**KANSL1 – KAT8 regulatory NSL complex subunit 1 in Homo sapiens**

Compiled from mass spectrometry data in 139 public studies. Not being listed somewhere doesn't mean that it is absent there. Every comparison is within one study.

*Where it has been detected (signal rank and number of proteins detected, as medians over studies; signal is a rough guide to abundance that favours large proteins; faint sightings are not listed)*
• D283 Med cells; rank 1100 of 9600 (1 study)
• RH36 cells; rank 1100 of 4300 (1 study)
• hCMEC/D3 cells; rank 1400 of 3200 (1 study)
• SKOV3-IP1 cells; rank 2000 of 6300 (1 study)
• U251 cells; rank 2000 of 5400 (1 study)
• pluripotent stem cells; rank 2200 of 5600 (1 study)
• ovarian tumor; rank 2600 of 7300 (1 study)
• LP-1 cells; rank 2800 of 8100 (1 study)
• mesenchymal stem cells; rank 2700 of 6300 (1 study)
• OPM-2 cells; rank 3200 of 8100 (1 study)
• MAST109 cells; rank 3700 of 8700 (1 study)
• SEM cells; rank 3600 of 8100 (1 study)
• naive T cells; rank 2900 of 5400 (1 study)
• OCI-Ly1 cells; rank 3600 of 7900 (1 study)
• T-ALL cells; rank 3500 of 7500 (1 study)
• CD4+ T cells; rank 3700 of 7700 (2 studies, 3300 to 4100)
• RC-K8 cells; rank 3700 of 7800 (1 study)
• Flp-In T-REx 293 cells; rank 3900 of 8300 (1 study)
• U2OS cells; rank 3800 of 8000 (3 studies, 3000 to 6500)
• MOLT-4 cells; rank 3300 of 5600 (2 studies, 2600 to 3900)
• K562 cells; rank 3600 of 6900 (2 studies, 2400 to 4800)
• JJN-3 cells; rank 4000 of 8400 (1 study)
• NALM-6 cells; rank 4000 of 8100 (1 study)
• Panc 10.05 cells; rank 3300 of 5500 (1 study)
• embryonic stem cells; rank 4000 of 8000 (2 studies, 3700 to 4200)
• MD55A3 cells; rank 3900 of 7700 (1 study)
• HL-60 cells; rank 3400 of 5900 (1 study)
• HFF-1 cells; rank 3300 of 5400 (1 study)
• KBM-7 cells; rank 4000 of 7500 (1 study)
• Mast97 cells; rank 4300 of 8700 (1 study)
• SH-SY5Y cells; rank 4400 of 9000 (4 studies, 360 to 5100)
• foreskin fibroblasts; rank 4400 of 9000 (1 study)
• Ramos cells; rank 3800 of 6700 (2 studies, 3200 to 4400)
• MCF7 cells; rank 3500 of 5600 (4 studies, 2200 to 5000)
• SK-N-BE(2) cells; rank 3700 of 6000 (1 study)
• MM.1S cells; rank 4400 of 8300 (1 study)
• Jurkat cells; rank 4300 of 8100 (4 studies, 1600 to 4800)
• RD cells; rank 4300 of 7700 (2 studies, 2200 to 6400)
• KCNR cells; rank 4600 of 8700 (1 study)
• OVCAR-8 cells; rank 4000 of 6600 (1 study)
• memory T cells; rank 3700 of 5500 (1 study)
• RKO cells; rank 4200 of 7000 (1 study)
• Hs 578T cells; rank 3700 of 5500 (1 study)
• 1321N1 cells; rank 5200 of 11000 (1 study)
• LS180 cells; rank 5300 of 11000 (1 study)
• pancreatic cancer cells; rank 4100 of 6300 (1 study)
• induced pluripotent stem cells; rank 4500 of 7700 (6 studies, 3700 to 6700)
• KYSE-270 cells; rank 4700 of 8300 (1 study)
• HCT116 cells; rank 4900 of 9000 (3 studies, 4500 to 4900)
• A549 cells; rank 4500 of 7300 (3 studies, 1800 to 5100)
• HEK293 cells; rank 4900 of 8800 (4 studies, 3400 to 5700)
• TIG-3 cells; rank 4300 of 6700 (1 study)
• RS4;11 cells; rank 4000 of 5800 (1 study)
• NCI-H929 cells; rank 4900 of 8500 (1 study)
• SUM159PT cells; rank 4300 of 6400 (1 study)
• A375 cells; rank 5000 of 8500 (2 studies, 4600 to 5300)
• A549 cells (Homo sapiens with Influenza A virus); rank 5000 of 8600 (1 study)
• fibroblasts (Homo sapiens with Human betaherpesvirus 5); rank 4500 of 6900 (1 study)
• PSN1 cells; rank 5200 of 8900 (1 study)
• HT-1080 cells; rank 5100 of 8500 (2 studies, 4800 to 5300)
• HepG2 cells; rank 5100 of 8400 (4 studies, 3100 to 6700)
• Merkel cell carcinoma xenograft tumor (Homo sapiens with Mus musculus); rank 5800 of 11000 (1 study)
• K029A cells; rank 4600 of 6600 (1 study)
• Huh7 cells; rank 5400 of 9200 (2 studies, 5100 to 5700)
• medulloblastoma; rank 5100 of 8200 (1 study)
• SK-MEL-28 cells; rank 5900 of 11000 (1 study)
• 22Rv1 cells; rank 4800 of 7300 (1 study)
• SU.86.86 cells; rank 5000 of 7900 (1 study)
• medulloblastoma tumor; rank 5100 of 8300 (1 study)
• embryoid bodies; rank 5500 of 9500 (1 study)
• HAP1 cells; rank 4800 of 7200 (3 studies, 3500 to 5100)
• TT cells; rank 5200 of 8100 (1 study)
• CD34+ hematopoietic stem/progenitor cells; rank 4800 of 7000 (1 study)
• iPSC-derived retinal pigment epithelium; rank 5000 of 7600 (1 study)
• iPSC-derived cardiomyocytes; rank 6100 of 11000 (1 study)
• Huh7 cells (Homo sapiens with Severe acute respiratory syndrome coronavirus 2); rank 5100 of 7600 (1 study)
• T-REx-293 cells; rank 5500 of 8900 (1 study)
• 293T cells (Homo sapiens with Severe acute respiratory syndrome coronavirus 2); rank 5100 of 7600 (1 study)
• U937 cells; rank 5000 of 7300 (1 study)
• HFFF-TERT fibroblasts (Homo sapiens with human cytomegalovirus); rank 5000 of 7300 (1 study)
• 293T cells; rank 5100 of 7600 (1 study)
• cancer cell lines; rank 5100 of 7300 (1 study)
• COR-L24 cells; rank 5500 of 8500 (1 study)
• MDA-MB-231 cells; rank 5400 of 8000 (2 studies, 4400 to 6500)
• lymphoma cell lines; rank 5800 of 9100 (1 study)
• NCI-H660 cells; rank 6100 of 9500 (1 study)
• MDA-MB-468 cells; rank 6500 of 11000 (1 study)
• HEK293T cells; rank 5900 of 8600 (4 studies, 4100 to 6900)
• trophectoderm-like cells; rank 6000 of 8600 (1 study)
• PC-3 cells; rank 6200 of 9000 (1 study)
• prostate cancer cells; rank 6600 of 9600 (1 study)

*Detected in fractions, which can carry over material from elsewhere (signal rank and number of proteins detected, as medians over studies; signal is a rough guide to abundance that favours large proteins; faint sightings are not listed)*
• Jurkat cells, extracellular vesicles; rank 120 of 4600 (1 study)
• MCF-12F cells, mitochondria; rank 220 of 2100 (1 study)
• HEK293 cells, nucleoplasm; rank 880 of 4000 (1 study)
• Huh7 cells, nucleus; rank 1100 of 4200 (1 study)

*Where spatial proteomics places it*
• nucleus; NCI-H1568 cells, NCI-H2009 cells, NCI-H727 cells, HEK293 cells
• chromatin; U2OS cells

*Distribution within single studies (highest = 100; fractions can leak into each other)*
• bone cancer cell lines 100, autonomic ganglia cancer cell lines 93, endometrium cancer cell lines 83, urinary tract cancer cells 76, down to thyroid cancer cells 42
• SK-BR-3 cells 100, HCC1569 cells 86, LCC2 cells 83, HCC1187 cells 71, down to HCC1937 cells 24
• fractions of neural stem cells: nucleus 100, whole 22, cytosol 11

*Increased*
• cPDS vs untreated, in human HEK293T cells: 1.5-fold (n=5)
• MG132 (from 2 h after infection) vs no MG132, in vaccinia virus infection at 12 h, in human HFFF-TERT fibroblasts: 1.7-fold (n=3)
• activation for 6 h vs unstimulated, in human Jurkat T cells: 1.6-fold (n=3)
• large cell neuroendocrine carcinoma vs adenocarcinoma, in early-stage non-small cell lung cancer tumours: 1.4-fold (n=10)
• WEHI-092 (10 µM, 24 h) vs DMSO, in human MiaPaCa-2 pancreatic cancer cells: 2.3-fold (n=5)

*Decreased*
• EBV infection (4 days) vs uninfected, in primary B cells isolated from human peripheral blood and cultured: 1.6-fold (n=3)
• EBV infection (7 days) vs uninfected, in primary B cells isolated from human peripheral blood and cultured: 1.7-fold (n=3)
• EBV infection (14 days) vs uninfected, in primary B cells isolated from human peripheral blood and cultured: 1.9-fold (n=3)
• EBV infection (28 days) vs uninfected, in primary B cells isolated from human peripheral blood and cultured: 1.9-fold (n=3)
• cortical organoids (IDMA medium) vs undifferentiated iPSCs, in 10-week cortical organoids differentiated from human induced pluripotent stem cells vs human induced pluripotent stem cells (UCLiOO017-A-1 line): quantified only in iPSC (n=3)
• induced hepatocytes vs iPSCs, both control, in induced hepatocytes differentiated from human iPSCs in culture vs human induced pluripotent stem cells: quantified only in iPSC control (n=5)
• day 1 vs day 0 of neuronal differentiation, in H9 human embryonic stem cells differentiating into induced neurons by NGN2 induction: 1.4-fold (n=2)
• day 2 vs day 0 of neuronal differentiation, in H9 human embryonic stem cells differentiating into induced neurons by NGN2 induction: 1.7-fold (n=2)
• day 4 vs day 0 of neuronal differentiation, in H9 human embryonic stem cells differentiating into induced neurons by NGN2 induction: 1.6-fold (n=2)
• day 6 vs day 0 of neuronal differentiation, in H9 human embryonic stem cells differentiating into induced neurons by NGN2 induction: 1.6-fold (n=2); this study has 3 more such comparisons
• day 7 of neuronal induction vs undifferentiated iPSCs, in human iPSC-derived cells carrying doxycycline-inducible NGN2, cultured feeder-free: 2.5-fold (n=3)
• day 14 of neuronal induction vs undifferentiated iPSCs, in human iPSC-derived cells carrying doxycycline-inducible NGN2, cultured feeder-free: 2.5-fold (n=3)
• iPSC-derived endothelial cells (day 21) vs undifferentiated iPSCs, in human iPSC-derived endothelial cells vs human induced pluripotent stem cells: 4.4-fold (n=3)
• day 17 of differentiation vs day 0, in human induced pluripotent stem cells differentiated into keratinocytes in culture: 2.3-fold (n=5)
• day 10 of neuronal differentiation vs undifferentiated iPSCs, in human KOLF2.1J iPSCs differentiated into neurons in culture: 1.9-fold (n=5)
• day 14 of neuronal differentiation vs undifferentiated iPSCs, in human KOLF2.1J iPSCs differentiated into neurons in culture: 2.5-fold (n=5)
• day 21 of neuronal differentiation vs undifferentiated iPSCs, in human KOLF2.1J iPSCs differentiated into neurons in culture: 2.9-fold (n=5)
• day 28 of neuronal differentiation vs undifferentiated iPSCs, in human KOLF2.1J iPSCs differentiated into neurons in culture: 2.9-fold (n=5)
• day 4 of differentiation vs day 0 iPSCs, in human Ff-I01 iPSCs differentiated into hepatocyte-like cells in 2D culture: 1.6-fold (n=2)
• day 13 of differentiation vs day 0 iPSCs, in human Ff-I01 iPSCs differentiated into hepatocyte-like cells in 2D culture: 1.5-fold (n=3)
• day 21 of differentiation vs day 0 iPSCs, in human Ff-I01 iPSCs differentiated into hepatocyte-like cells in 2D culture: 1.7-fold (n=3)
• MALAT1 knockdown vs negative control, in human LM3 hepatocellular carcinoma cells: quantified only in control (n=3)
• co-culture with neural progenitor cells vs spheroids alone, in human MCF-7 breast cancer cells FACS-sorted from 3D spheroids: 1.6-fold (n=4)
• tamoxifen-resistant (TAMR) vs parental, both serum-starved and unstimulated, in human MCF7 breast cancer cells: 1.8-fold (n=3)
• palbociclib (7 days) vs DMSO, in serum-containing medium, in human MDA-MB-231 breast cancer cells: 1.7-fold (n=2)
• palbociclib (7 days) vs DMSO, serum-free medium for the last 24 h, in human MDA-MB-231 breast cancer cells: 1.7-fold (n=3)
• E14 (1 µM, 18 h) vs DMSO, in human MM.1S multiple myeloma cells: 1.6-fold (n=4)
• RMC-7977 (168 h) vs DMSO, in human PANC-1 pancreatic cancer cells: 2.2-fold (n=3)
• 5 uM brequinar (7 days) vs DMSO, in human PaTu-8902 pancreatic cancer cells: 1.5-fold (n=3)
• differentiation for 10 days vs undifferentiated, wild type, in human SH-SY5Y neuroblastoma cells: 2.2-fold (n=3)
• 500 nM decitabine vs untreated, in human SKOV3-IP1 ovarian cancer cells: 2.5-fold (n=3)
• temozolomide for 3 days vs untreated, in human U251 glioblastoma cells under continuous temozolomide treatment: 1.7-fold (n=5)
• temozolomide for 6 days vs untreated, in human U251 glioblastoma cells under continuous temozolomide treatment: 1.7-fold (n=5)
• temozolomide for 10 days vs untreated, in human U251 glioblastoma cells under continuous temozolomide treatment: 1.5-fold (n=5)
• H2O2 (60 min) vs untreated, in chromatin fraction of human U2OS cells: 1.6-fold (n=4)
• 100 mM ethanol for 48 h vs untreated, in human VL-17A cells (HepG2 derivative overexpressing alcohol dehydrogenase and CYP2E1): 1.6-fold (n=5)

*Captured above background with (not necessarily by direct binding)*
• MOF WT pull-down vs empty vector, in anti-HA pull-downs from human HEK293F cells transfected with MOF constructs: quantified only in MOF WT (n=3)
• MOF 3KR pull-down vs empty vector, in anti-HA pull-downs from human HEK293F cells transfected with MOF constructs: quantified only in MOF 3KR (n=3)
• EV RNA-tagged pull-down vs control, 1 h co-incubation, in RNA-binding protein pull-downs from human Jurkat T cells co-incubated with EVs from RBE cells: quantified only in EV RNA 1 h (n=3)
• EV RNA-tagged pull-down vs control, 3 h co-incubation, in RNA-binding protein pull-downs from human Jurkat T cells co-incubated with EVs from RBE cells: quantified only in EV RNA 3 h (n=3)
• C/EBPα p42-BirA vs BirA alone, in neutravidin pull-downs of biotinylated proteins from human NB4 cells expressing BirA ligase: 3.8-fold (n=8)
• FLAG-KANSL2 pull-down vs parental cells without tag, in anti-FLAG pull-downs from human THP1 cells: 67-fold (n=4)
• FLAG-KANSL3 pull-down vs parental cells without tag, in anti-FLAG pull-downs from human THP1 cells: 36-fold (n=4)
• FLAG-KAT8 pull-down vs parental cells without tag, in anti-FLAG pull-downs from human THP1 cells: 31-fold (n=4)
• TurboID-Δ133p53β pull-down vs TurboID alone, in streptavidin pull-downs from human U2OS Flp-In T-REx cells expressing TurboID fusions, induced with tetracycline for 24 h: 2.1-fold (n=3)

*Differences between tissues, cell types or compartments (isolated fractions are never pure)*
• nucleus vs cytosol, resting cells, in Homo sapiens CD4+ T cells: 5.3-fold higher (n=3)
• nucleus vs whole cell input, in human neural stem cells: 3.9-fold higher (n=4)
• nucleus vs cytosol, in human neural stem cells: 8.2-fold higher (n=4)

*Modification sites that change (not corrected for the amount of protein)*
• K159 acetylation (Q7Z3B3): KANSL2 knockout vs wild type, in human JJN3 multiple myeloma cells: 1.4-fold lower (n=4)
• K331 acetylation (Q7Z3B3): KANSL2 knockout vs wild type, in human JJN3 multiple myeloma cells: 1.9-fold lower (n=4)
• K600 acetylation (Q7Z3B3): MS-275 (3 µM, 24 h) vs untreated, in human HAP1 cells: 1.7-fold higher (n=3)
• K600 acetylation (Q7Z3B3): HDAC3 knockout with catalytically inactive HDAC3 vs wild type, in human HAP1 cells: 1.7-fold higher (n=3)
• K600 acetylation (Q7Z3B3): KANSL2 knockout vs wild type, in human JJN3 multiple myeloma cells: 1.6-fold lower (n=4)
• K615 acetylation (Q7Z3B3): KANSL2 knockout vs wild type, in human JJN3 multiple myeloma cells: 1.6-fold lower (n=4)
• S1045 phosphorylation (Q7Z3B3): activation for 18 h vs unstimulated, in human Jurkat T cells: 1.6-fold higher (n=3)
• S1045 phosphorylation (Q7Z3B3): USP7 inhibitor (4 h) vs untreated, in human retinal pigment epithelial cells: 1.3-fold lower (n=2)
• S1045 phosphorylation (Q7Z3B3): okadaic acid vs untreated, in human retinal pigment epithelial cells: 1.3-fold lower (n=3)
• S1082 phosphorylation (Q7Z3B3): 30 min anti-IgM stimulation vs unstimulated, both with DMSO solvent, in human BL-2 Burkitt lymphoma cells: 1.8-fold higher (n=2)
• S1082 phosphorylation (Q7Z3B3): 10% serum (10 min) vs untreated, in human cardiac myocytes (HCM) in culture: 1.9-fold higher (n=4)
• S1082 phosphorylation (Q7Z3B3): FGF4 (1 h) vs untreated, in human MCF-7 breast cancer cells: 2-fold higher (n=3)
• S249 phosphorylation (Q7Z3B3): MRTX1257 (24 h) vs DMSO, in human MIA PaCa-2 pancreatic cancer cells: 1.4-fold lower (n=4)
• S820 phosphorylation (Q7Z3B3): 10% serum (10 min) vs untreated, in human cardiac myocytes (HCM) in culture: 3.7-fold higher (n=4)
• S820 phosphorylation (Q7Z3B3): 10% serum (10 min) vs untreated, in human DLD-1 cells: 8-fold higher (n=4)
• S820 phosphorylation (Q7Z3B3): 10% serum (10 min) vs untreated, in human HaCaT cells: 7.4-fold higher (n=4)
• S820 phosphorylation (Q7Z3B3): 10% serum (10 min) vs untreated, in human ML-1 cells: 4.1-fold higher (n=4)
• S827 phosphorylation (Q7Z3B3): 10% serum (10 min) vs untreated, in human DLD-1 cells: 6.8-fold higher (n=4)
• S827 phosphorylation (Q7Z3B3): 10% serum (10 min) vs untreated, in human HaCaT cells: 49-fold lower (n=4)
• S950 phosphorylation (Q7Z3B3): 30 min anti-IgM stimulation vs unstimulated, both with DMSO solvent, in human BL-2 Burkitt lymphoma cells: 3.9-fold higher (n=2)
• S991 phosphorylation (Q7Z3B3): 10% serum (10 min) vs untreated, in human cardiac myocytes (HCM) in culture: 3.1-fold lower (n=4)
• S994 phosphorylation (Q7Z3B3): 30 min anti-IgM stimulation vs unstimulated, both with DMSO solvent, in human BL-2 Burkitt lymphoma cells: 2.2-fold lower (n=2)
• S994 phosphorylation (Q7Z3B3): 10% serum (10 min) vs untreated, in human DLD-1 cells: 3.9-fold lower (n=4)
• S994 phosphorylation (Q7Z3B3): activation for 6 h vs unstimulated, in human Jurkat T cells: 1.6-fold higher (n=3)
• S994 phosphorylation (Q7Z3B3): activation for 18 h vs unstimulated, in human Jurkat T cells: 2-fold higher (n=3)
• S994 phosphorylation (Q7Z3B3): LB-100 (4 µM, 12 h) vs untreated, in human SW-480 colorectal adenocarcinoma cells: 2.2-fold lower (n=4)
• T1003 phosphorylation (Q7Z3B3): 10% serum (10 min) vs untreated, in human DLD-1 cells: 31-fold higher (n=4)
• T1003 phosphorylation (Q7Z3B3): cisplatin for 24 h vs untreated, V5 control cells, in human OVCAR5 ovarian cancer cells: 2.5-fold higher (n=4)
• T1003 phosphorylation (Q7Z3B3): cisplatin for 24 h vs untreated, V5-CT45 cells, in human OVCAR5 ovarian cancer cells: 2.1-fold higher (n=4)
• T1022 phosphorylation (Q7Z3B3): additional 10% serum (10 min) vs untreated, in human SU-DHL-4 cells: 2.5-fold higher (n=4)